Danio rerio Nuclear receptor subfamily 2 group F member 1-A (nr2f1a)

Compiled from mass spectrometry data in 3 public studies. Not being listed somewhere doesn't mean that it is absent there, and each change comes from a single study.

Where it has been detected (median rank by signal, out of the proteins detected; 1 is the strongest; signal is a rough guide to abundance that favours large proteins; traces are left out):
* embryo  no. 2400 of 7700 (1 study)
* larva  no. 2700 of 6000 (1 study)

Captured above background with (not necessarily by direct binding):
* telomeric TTAGGG bait pull-down vs scrambled bait pull-down, in nuclear extract of zebrafish BRF41 fibroblast cells: 5.5× (n=4, technical repeats)